# Collectin-12 (COLEC12) in Homo sapiens [Q5KU26]

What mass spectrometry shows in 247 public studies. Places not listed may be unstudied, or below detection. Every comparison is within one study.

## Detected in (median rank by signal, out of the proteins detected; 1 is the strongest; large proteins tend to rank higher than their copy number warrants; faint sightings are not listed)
amniotic fluid	#210 of 1700 (2 studies, 190 to 240)
synovial membrane	#460 of 7000 (1 study)
retinal pigment epithelium	#520 of 7100 (1 study)
ES-2 cells	#490 of 4800 (1 study)
urine	#280 of 1500 (9 studies, middle half 280 to 330)
iPSC-derived retinal pigment epithelium	#680 of 7600 (1 study)
embryoid bodies	#710 of 7200 (1 study)
aqueous humor	#260 of 780 (5 studies, 200 to 500)
dermis	#490 of 2500 (2 studies, 410 to 580)
iPSC-derived midbrain progenitor cells	#860 of 6700 (1 study)
vitreous humor	#280 of 650 (2 studies, 220 to 340)
mesangial cells	#910 of 6800 (1 study)
semen	#320 of 780 (1 study)
cerebrospinal fluid	#350 of 870 (19 studies, middle half 300 to 430)
hESC-derived organoids	#1100 of 7200 (1 study)
LNCaP AI cells	#1100 of 6700 (1 study)
KURAMOCHI cells	#970 of 5100 (1 study)
IGROV1 cells	#1100 of 5200 (1 study)
chorionic villi	#450 of 770 (1 study)
brainstem organoids	#950 of 3000 (1 study)
HFFF2 cells	#1500 of 6700 (1 study)
iPSC-derived podocytes	#1000 of 3400 (1 study)
A2780 cells	#1300 of 4900 (1 study)
iPSC-derived cardioids	#1200 of 4600 (1 study)
trophoblast stem cells	#1400 of 5200 (2 studies, 820 to 1900)
foreskin fibroblasts	#1400 of 5100 (2 studies, 1200 to 1600)
iPSC-derived skeletal muscle cells	#660 of 1200 (1 study)
midbrain organoids	#1500 of 6300 (1 study)
dental pulp stem cells	#1400 of 4400 (1 study)
mitral valve	#1200 of 3000 (1 study)
cardiac endothelial cells	#2000 of 8400 (1 study)
CaOV3 cells	#1500 of 5000 (1 study)
iPSC-derived macrophages	#1900 of 7200 (2 studies, 1600 to 2200)
aortic valve	#1400 of 3800 (1 study)
1BR3-hTERT cells	#2000 of 7400 (1 study)
choroid plexus organoids	#1800 of 6300 (1 study)
HEK293 Flp-In cells	#2100 of 8400 (1 study)
temporal artery	#1500 of 4200 (1 study)
Tig120 fibroblasts	#1400 of 3500 (1 study)
iPSC-derived cardiac cells	#2000 of 6800 (1 study)
aortic endothelial cells	#2200 of 8600 (1 study)
gingival fibroblasts (Homo sapiens with Human alphaherpesvirus 1)	#1900 of 5200 (1 study)
bronchoalveolar lavage fluid	#1200 of 2000 (3 studies, 930 to 2000)
placental villi	#1500 of 3200 (1 study)
proximal tubular epithelial cells	#2100 of 6400 (1 study)
skin fibroblasts	#1800 of 4300 (8 studies, middle half 1200 to 2000)
stem cell-derived cardiomyocyte aggregates	#1700 of 4000 (1 study)
meninges	#1500 of 2800 (2 studies, 1400 to 1500)
fibroblasts	#2300 of 6800 (5 studies, 740 to 4100)
hepatic progenitor cells	#1700 of 3400 (1 study)
skin	#2100 of 5200 (3 studies, 1900 to 2500)
pleura	#2200 of 5500 (1 study)
fibroblastic foci	#1500 of 2700 (1 study)
embryonic stem cells	#2900 of 9200 (2 studies, 880 to 5000)
skull	#1800 of 3300 (1 study)
thoracic aorta	#2700 of 6800 (1 study)
iris	#1700 of 2800 (1 study)
bone marrow mesenchymal stem cells	#2500 of 5500 (2 studies, 1500 to 3500)
placental villi (Homo sapiens with Zika virus)	#1900 of 3200 (1 study)
Flp-In T-REx 293 cells	#3100 of 8300 (1 study)
coronary artery endothelial cells	#2400 of 4800 (1 study)
teratoma	#2000 of 3400 (1 study)
valve interstitial cells	#3100 of 7600 (1 study)
dermal fibroblasts	#2500 of 5000 (7 studies, 1300 to 3200)
head and neck squamous cell carcinoma tumor	#3400 of 9200 (1 study)
liver endothelial cells	#3200 of 8400 (1 study)
mesenchymal stem cells	#3100 of 7500 (1 study)
Merkel cell carcinoma xenograft tumor (Homo sapiens with Mus musculus)	#3700 of 11000 (1 study)
medulloblastoma	#3100 of 7700 (2 studies, 1900 to 4300)
placenta barrier model	#3000 of 7000 (1 study)
coronary artery smooth muscle cells	#2100 of 3400 (1 study)
HFFF-TERT fibroblasts (Homo sapiens with Human betaherpesvirus 5)	#2900 of 6200 (1 study)
VCaP cells	#3100 of 7100 (1 study)
transplanted colon organoids	#3100 of 6700 (1 study)
frontal lobe	#2000 of 3000 (1 study)
melanoma	#3300 of 7300 (1 study)
monocyte-derived mature dendritic cells (Homo sapiens with Human alphaherpesvirus 2)	#2400 of 3900 (1 study)
monocyte-derived mature dendritic cells	#2400 of 3900 (1 study)
iPSC-derived myoblasts	#2900 of 5700 (1 study)
anterior lens capsule	#2900 of 5500 (1 study)
monocyte-derived mature dendritic cells (Homo sapiens with Human alphaherpesvirus 1)	#2400 of 3900 (1 study)
induced hepatocytes	#3000 of 5900 (1 study)
nasal mucosa	#2500 of 4000 (1 study)
umbilical vein endothelial cells	#3000 of 5600 (2 studies, 2200 to 3800)
fibroblasts (Homo sapiens with Human betaherpesvirus 5)	#3400 of 6900 (1 study)
T-REx-293 cells	#3900 of 8900 (1 study)
blood outgrowth endothelial cells	#3800 of 8300 (1 study)
lung	#3600 of 7300 (4 studies, 1900 to 5200)
PNT1A cells	#3100 of 5300 (1 study)
lung endothelial cells	#3900 of 8500 (1 study)
cerebral organoids	#3500 of 6800 (5 studies, 1600 to 4500)
MD55A3 cells	#3700 of 7700 (1 study)
HFF cells infected with parasites (Toxoplasma gondii with Homo sapiens)	#2800 of 4000 (1 study)
occipital artery	#2800 of 4200 (1 study)
kidney endothelial cells	#4000 of 8500 (1 study)
HFF-1 cells	#3800 of 7200 (2 studies, 1700 to 5800)
DKFZ-BT66 cells	#3400 of 5700 (1 study)
cultured adipocytes	#3500 of 6000 (1 study)
iPSC-derived astrocytes	#3700 of 6800 (4 studies, 1200 to 4600)
prefrontal cortex	#4200 of 8500 (1 study)
articular chondrocytes	#3900 of 7200 (1 study)
carotid atherosclerotic plaque	#3000 of 4400 (1 study)
breast	#3900 of 7300 (1 study)
pancreatic stroma	#3400 of 5300 (1 study)
high-grade glioma	#3100 of 4600 (1 study)
BT-474 cells	#3500 of 5600 (1 study)
glioblastoma cells	#4000 of 7200 (3 studies, 3800 to 5400)
brain organoids (Homo sapiens with Oropouche virus)	#3400 of 5200 (1 study)
skeletal muscle	#3400 of 5100 (1 study)
fibroblasts (Homo sapiens with Murine respirovirus)	#4100 of 7300 (1 study)
medulloblastoma tumor	#4400 of 8300 (1 study)
iPSC-derived neural cells	#4400 of 8300 (1 study)
293T cells	#4200 of 7600 (1 study)
myocardium	#3800 of 6000 (1 study)
293T cells (Homo sapiens with Severe acute respiratory syndrome coronavirus 2)	#4300 of 7600 (1 study)
craniopharyngioma	#3600 of 5300 (1 study)
synovial fibroblasts	#3800 of 6000 (1 study)
brain microvascular endothelial cells	#4000 of 6500 (2 studies, 3500 to 4500)
pelvis bone marrow	#3700 of 5500 (1 study)
LPS141 cells	#4100 of 6600 (1 study)
brain endothelial cells	#4700 of 8500 (1 study)
HFFF-TERT fibroblasts (Homo sapiens with human cytomegalovirus)	#3900 of 5800 (1 study)
endothelial colony forming cells	#4700 of 8300 (1 study)
SUM159PT cells	#3900 of 5600 (1 study)
iPSC-derived cardiomyocytes	#4200 of 6500 (3 studies, 2700 to 6000)
induced pluripotent stem cells	#4700 of 7600 (2 studies, 4000 to 5400)
HEK293T cells	#4400 of 6400 (5 studies, 2600 to 5900)
Huh7 cells	#5500 of 9800 (3 studies, 5100 to 6800)
LNCaP cells	#4900 of 7800 (2 studies, 3800 to 5900)
pancreatic tumor	#4900 of 7600 (1 study)
ovarian tumor	#5100 of 8100 (2 studies, 4000 to 6200)
SK-MEL-28 cells	#5900 of 11000 (1 study)
HEK293 cells	#4800 of 7100 (5 studies, 2600 to 6400)
microglia	#4900 of 7200 (1 study)
Huh7 cells (Homo sapiens with Severe acute respiratory syndrome coronavirus 2)	#5100 of 7600 (1 study)
Flp-In 293 cells	#5200 of 7700 (1 study)
SH-SY5Y cells	#5600 of 8400 (1 study)
LS180 cells	#6600 of 11000 (1 study)
lentoid bodies	#6000 of 8700 (1 study)
MAST109 cells	#6000 of 8700 (1 study)
trophectoderm-like cells	#6000 of 8600 (1 study)
MDA-MB-468 cells	#7400 of 11000 (1 study)

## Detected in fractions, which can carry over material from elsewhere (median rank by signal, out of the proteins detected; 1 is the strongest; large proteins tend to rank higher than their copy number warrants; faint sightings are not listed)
amniotic fluid, depleted of abundant proteins (Homo sapiens with Human cytomegalovirus)	#120 of 960 (1 study)
dental pulp stem cells, culture medium	#230 of 2300 (1 study)
retinal pigment epithelium, mitochondria-enriched fraction	#350 of 4100 (1 study)
HF-TERT fibroblasts, cell surface (Homo sapiens with human cytomegalovirus)	#300 of 1700 (1 study)
bone marrow mesenchymal stromal cells, culture medium	#330 of 1900 (1 study)
cerebral cortex, microvessels	#600 of 6100 (1 study)
mesenchymal stromal cells, extracellular vesicles	#390 of 2200 (1 study)
LN-308 cells, culture medium	#300 of 1100 (1 study)
HFFF-TERT fibroblasts, cell surface	#410 of 1900 (2 studies, 360 to 450)
HEK293T cells, REEP5-positive ER membrane vesicles	#610 of 3700 (1 study)
iPSC-derived astrocytes, culture medium	#610 of 3100 (1 study)
IMR-90 cells, soluble fraction	#1100 of 7100 (1 study)
T128 cells, cell surface	#780 of 2800 (1 study)
ASC52telo cells, extracellular vesicles	#920 of 3700 (1 study)
neuroblastoma xenograft, plasma membrane	#1000 of 3300 (1 study)
HEK293T cells, microsomes	#1600 of 6400 (1 study)

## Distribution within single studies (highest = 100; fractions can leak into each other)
pleura cancer cell lines 100, thyroid cancer cells 47, prostate cancer cell lines 39, central nervous system cancer cell lines 26, down to stomach cancer cell lines 5
MDA-MB-157 cells 100, HCC1419 cells 12, SUM149PT cells 11, CAL-51 cells 9, down to T47D cells 4
embryoid bodies 100, foreskin fibroblasts 90, induced pluripotent stem cells 16
embryoid bodies 100, foreskin fibroblasts 34, embryonic stem cells 27
stromal vascular fraction 100, white adipose tissue 49
astrocytes membranes 100, GIN8 cells membranes 33
ES-2 cells 100, SK-OV-3 cells 78, CaOV3 cells 58, KURAMOCHI cells 57, down to IGROV1 cells 45
fractions of HEK293T cells: REEP5-positive ER membrane vesicles 100, microsomes 38, whole 13
fractions of HEK293T cells: SEC61b-positive ER membrane vesicles 100, microsomes 59, whole 43

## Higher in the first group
human 1BR3-hTERT immortalized fibroblasts | 6 Gy irradiation (48 h) vs untreated, in PBRM1 knockout cells | 2.7-fold (n=2)
human 22Rv1 prostate cancer cells vs human RWPE-1 benign prostate epithelial cells | 22Rv1 prostate cancer cells vs benign RWPE-1 cells, both in MEM | quantified only in 22Rv1 (n=3)
extracellular vesicles isolated from human amniotic fluid | term vs second trimester gestation | 3-fold (n=6)
human ASC/TERT1 adipose-derived mesenchymal stem cells carrying an empty vector | osteogenic induction for 14 days vs growth medium (day 0), mock control cells | 2.1-fold (n=3)
chromatin fraction of human BLaER1 cells | ML-792 (SUMOi) vs DMSO, 24 h after induction | 3.4-fold (n=3)
human cerebral organoids derived from stem cells | day 25 vs day 0 of differentiation | 2.7-fold (n=4)
extracellular matrix purified from cultured human dermal fibroblasts with inducible shRNA, treated with sorbitol | doxycycline-induced anti-PRSS35 shRNA vs anti-PRSS35 shRNA without doxycycline (DMSO) | 3.8-fold (n=3)
normal human dermal fibroblasts cultured in vitro | conversion into adipocyte-like cells vs non-converted fibroblasts | 2-fold (n=6)
embryoid bodies differentiated from human hi12 iPSCs vs human hi12 induced pluripotent stem cells | embryoid bodies vs iPSCs | 6.1-fold (n=3)
embryoid bodies differentiated from human H9 embryonic stem cells vs human H9 embryonic stem cells | embryoid body differentiation vs undifferentiated stem cells | 1.7-fold (n=3)
embryoid bodies differentiated from human HS980 embryonic stem cells vs human HS980 embryonic stem cells | embryoid body differentiation vs undifferentiated stem cells | 3.5-fold (n=3)
human HEK293 cells | MFN2-FLAG re-expression vs MFN2 knockout | 1.5-fold (n=5)
human HEK293 cells | AOX expression in COX6B1 knockout vs COX6B1 knockout | 1.7-fold (n=3)
mitoplasts from human HEK293 cells | ATPAF1, ATPAF2 and FMC1 triple knockout vs wild type | 2.1-fold (n=2)
human HEK293T cells | chronic heat stress 39 °C for 1 day vs 37 °C, wild type | 1.6-fold (n=3)
human HEK293T cells | chronic heat stress 39 °C for 4 days vs 37 °C, wild type | 1.7-fold (n=3)
hepatic progenitor cells (day 9 of differentiation) derived from human embryonic stem cells | HNF4A DNA-binding domain deletion vs wild type, at day 9 | 2.3-fold (n=4)
immature hepatocytes (day 16 of differentiation) derived from human embryonic stem cells | HNF4A DNA-binding domain deletion vs wild type, at day 16 | 4.6-fold (n=4)
human HFFF-TERT fibroblasts | MG132 (from 2 h after infection) vs no MG132, in vaccinia virus infection at 12 h | 1.4-fold (n=3)
human HFFF-TERT fibroblasts, cell-surface glycoprotein enrichment | vaccinia virus infection (18 h) vs mock | 2-fold (n=2)
proliferative early-passage human IMR90 lung fibroblasts | DMAG-17 (3 days) vs untreated | 2.6-fold (n=3)
induced hepatocytes differentiated from human iPSCs in culture vs human induced pluripotent stem cells | induced hepatocytes vs iPSCs, both control | quantified only in iHep control (n=5)
H9 human embryonic stem cells differentiating into induced neurons by NGN2 induction | day 2 vs day 0 of neuronal differentiation | 1.4-fold (n=2)
H9 human embryonic stem cells differentiating into induced neurons by NGN2 induction | day 6 vs day 0 of neuronal differentiation | 1.9-fold (n=2)
H9 human embryonic stem cells differentiating into induced neurons by NGN2 induction | day 8 vs day 0 of neuronal differentiation | 1.6-fold (n=2)
H9 human embryonic stem cells differentiating into induced neurons by NGN2 induction | day 10 vs day 0 of neuronal differentiation | 1.5-fold (n=2)
human Ff-I01 iPSCs differentiated into hepatocyte-like cells in 2D culture | day 4 of differentiation vs day 0 iPSCs | 13-fold (n=2)
human Ff-I01 iPSCs differentiated into hepatocyte-like cells in 2D culture | day 7 of differentiation vs day 0 iPSCs | 19-fold (n=3)
human Ff-I01 iPSCs differentiated into hepatocyte-like cells in 2D culture | day 9 of differentiation vs day 0 iPSCs | 24-fold (n=3)
human Ff-I01 iPSCs differentiated into hepatocyte-like cells in 2D culture | day 11 of differentiation vs day 0 iPSCs | 11-fold (n=3); this study has 3 more such comparisons
human MDA-MB-231 triple-negative breast cancer cells | cisplatin-resistant vs cisplatin-sensitive | 2.3-fold (n=3)
human MDA-MB-231 triple-negative breast cancer cells | cisplatin-resistant vs cisplatin-sensitive | 2.7-fold (n=3)
human OCI-Ly18 diffuse large B cell lymphoma cells | EZH2 inhibitor vs DMSO | 4-fold (n=4)
human OCI-Ly18 diffuse large B cell lymphoma cells | DOT1L inhibitor plus EZH2 inhibitor vs DMSO | 4.1-fold (n=4)
pancreatic cells differentiated in vitro from human embryonic stem cell line HUES8 | day 59 duct-like organoids vs day 13 pancreatic progenitors | 1.5-fold (n=3)
human SH-SY5Y neuroblastoma cells | differentiation for 10 days vs undifferentiated, wild type | 9.2-fold (n=3)
human SU-DHL-6 diffuse large B cell lymphoma cells | EZH2 inhibitor vs DMSO | 1.6-fold (n=4)
post-mortem middle temporal lobe grey matter from human donors | late-onset Alzheimer's disease vs age-matched cognitively unimpaired older controls | 1.5-fold (n=31)
human naive pluripotent stem cells differentiated in 2D culture toward trophectoderm | 2% DMSO vs N2B27 medium without DMSO | 4.4-fold
urine of people in living kidney transplantation | recipients 4 weeks after transplantation vs donors before transplantation | 3.7-fold (n=23)
urine of people in living kidney transplantation | recipients 1 year after transplantation vs donors before transplantation | 6.3-fold (n=4)

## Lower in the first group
adrenal gland tissue from children | adrenocortical tumour vs normal adrenal tissue | 2.3-fold (n=32)
albumin-depleted amniotic fluid from pregnant women | about 31-33 weeks vs about 20 weeks of gestation | 2.3-fold (n=7)
albumin-depleted amniotic fluid from pregnant women | about 31-33 weeks vs about 26 weeks of gestation | 2.3-fold (n=7)
surgically resected breast tissue from patients with triple-negative breast cancer | triple-negative breast tumor vs matched adjacent non-tumor tissue | 2.6-fold (n=9)
human Calu-3 lung adenocarcinoma cells | ancestral SARS-CoV-2 (3 days) vs not infected | 3.4-fold (n=3)
cerebrospinal fluid from human patients | subarachnoid hemorrhage vs control | 1.9-fold (n=4)
extracellular vesicles isolated from the interstitium of human colon tissue | colon tumour vs non-tumour mucosa | 3.9-fold (n=10)
human gingival fibroblasts cultured in vitro | HSV-1 infection 36 h vs 0 h | 1.8-fold (n=3)
human gingival fibroblasts cultured in vitro | HSV-1 infection 48 h vs 0 h | 1.6-fold (n=3)
human gingival fibroblasts cultured in vitro | HSV-1 infection 72 h vs 0 h | 1.7-fold (n=3)
human HEK293 cells | MFN2 knockout vs wild type | 1.5-fold (n=5)
human HEK293 wild-type cells | hypoxia (1% O2, 1 week) vs normoxia (21% O2) | 2.1-fold (n=3)
human HEK293T cells | chronic heat stress 39 °C for 1 day vs 37 °C, Hsp90β knockout | 1.6-fold (n=3)
human HEK293T cells | MLN4924 vs DMSO in complete medium | 1.8-fold (n=4)
human HEK293T cells | MG132 vs DMSO in cysteine-free medium | 1.6-fold (n=4)
human HEK293T cells | MLN4924 vs DMSO in cysteine-free medium | 2.1-fold (n=4)
human HEK293T cells | MARCHF6 knockout vs non-targeting control | 1.5-fold (n=3)
human HFF-1 foreskin fibroblasts | HCMV infection (48 h) vs mock, in wild-type cells | 5.8-fold (n=4)
human HFF-1 foreskin fibroblasts | HCMV infection (72 h) vs mock, in wild-type cells | 6.7-fold (n=4)
human HFF-1 foreskin fibroblasts | HCMV infection (48 h) vs mock, in ZAP knockout cells | quantified only in KO mock 48h (n=4)
human HFF-1 foreskin fibroblasts | HCMV infection (72 h) vs mock, in ZAP knockout cells | 20-fold (n=4)
human HFFF-TERT fibroblasts | vaccinia virus 12 h vs 18 h mock | 1.3-fold (n=3)
human HFFF-TERT fibroblasts | vaccinia virus 18 h vs 18 h mock | 1.5-fold (n=3)
NP-40-soluble fraction of human IMR90 lung fibroblasts | replicative senescent vs proliferative, both ATP-supplemented | 1.5-fold (n=4)
proliferative early-passage human IMR90 lung fibroblasts | Inflachromene (5 days) vs untreated | quantified only in untreated (n=3)
human induced pluripotent stem cells 201B7 vs human dermal fibroblasts HDF1388 in culture | iPSC 201B7 vs parental dermal fibroblasts | quantified only in Fibroblasts (n=3)
human iPSC-derived cardiomyocytes | day 60 vs day 5 of maturation, wild type | 27-fold (n=3)
human iPSC-derived cardiomyocytes | day 60 vs day 5 of maturation, cTnC D65A mutant | 150-fold (n=3)
human iPSC-derived macrophages (KOLF2 line) differentiated in culture | LPS (24 h) vs unstimulated | 3.1-fold (n=3)
human iPSC-derived microglia from healthy control lines | LPS (100 ng/ml, 24 h) vs untreated | 6.3-fold (n=2, technical repeats)
early-stage non-small cell lung cancer tumours | large cell carcinoma vs adenocarcinoma | 1.4-fold (n=22)
early-stage non-small cell lung cancer tumours | large cell neuroendocrine carcinoma vs adenocarcinoma | 1.4-fold (n=10)
human induced pluripotent stem cell-derived retinal pigment epithelium monolayers | 12 h after enzymatic dissociation vs undissociated monolayer | 1.8-fold (n=3)
human induced pluripotent stem cell-derived retinal pigment epithelium monolayers | 48 h after enzymatic dissociation vs undissociated monolayer | 1.8-fold (n=3)
in vitro differentiated human SGBS adipocytes | rosiglitazone vs DMSO (8 days) | 1.9-fold (n=3)
in vitro differentiated human SGBS adipocytes | 10 µM TBBPA vs DMSO (8 days) | 2.2-fold (n=4)
in vitro differentiated human SGBS adipocytes | 10 µM TBBPS vs DMSO (8 days) | 2.2-fold (n=4)
in vitro differentiated human SGBS adipocytes | 10 µM TCBPA vs DMSO (8 days) | 2.6-fold (n=4)
in vitro differentiated human SGBS adipocytes | 10 µM TCBPS vs DMSO (8 days) | 1.9-fold (n=4)
human umbilical vein endothelial cells (HUVEC) cultured under flow or static conditions | laminar shear stress vs static | 2-fold (n=4)
human VCaP prostate cancer cells after 2 days in hormone-deprived medium | 1 nM R1881 for 14 h vs DMSO | 1.7-fold (n=3)
human VCaP prostate cancer cells after 2 days in hormone-deprived medium | 1 nM R1881 for 28 h vs DMSO | 2-fold (n=3)
tissue-engineered human veins | reconditioning with whole blood vs decellularized | 1.7-fold (n=15)

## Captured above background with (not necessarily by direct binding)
GFP-Trap pull-downs from human HEK293 cells overexpressing EGFP-tagged constructs | EGFP-MAST1 truncation mast27 pull-down vs EGFP alone | quantified only in MAST1 trunc 27 (n=3)
anti-galectin-9 immunoprecipitates from human monocyte-derived dendritic cells vs anti-IgG isotype control immunoprecipitates from human monocyte-derived dendritic cells | galectin-9 IP vs isotype IgG IP | quantified only in Gal9 IP (n=3)
streptavidin-enriched proteins from human SJSA-1 cells photo-crosslinked with clickable probes | probe 2 vs Navtemadlin alone without probe | 2.2-fold (n=4)

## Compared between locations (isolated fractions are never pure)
Homo sapiens | embryonal carcinoma cells vs foreskin fibroblasts | quantified only in Fibroblasts (n=3)
cortical brain tissue of healthy adult humans | isolated cerebral vessels vs bulk cortical tissue | 41-fold higher (n=4)
Homo sapiens cerebrospinal fluid | extracellular vesicles vs input CSF | 6.8-fold lower (n=2, technical repeats)
Homo sapiens | embryonic stem cells vs foreskin fibroblasts | quantified only in Fibroblasts (n=3)
Homo sapiens | fibroblasts vs iPSCs | 5.1-fold higher (n=3)
human HEK293T cells expressing cleavable epitope-tagged REEP5 | microsomes vs cell lysate | 2.5-fold higher (n=3)
human HEK293T cells expressing cleavable epitope-tagged SEC61b | microsomes vs cell lysate | 1.3-fold higher (n=3)
Homo sapiens | whole adipose tissue vs stromal vascular fraction | 1.6-fold lower (n=7)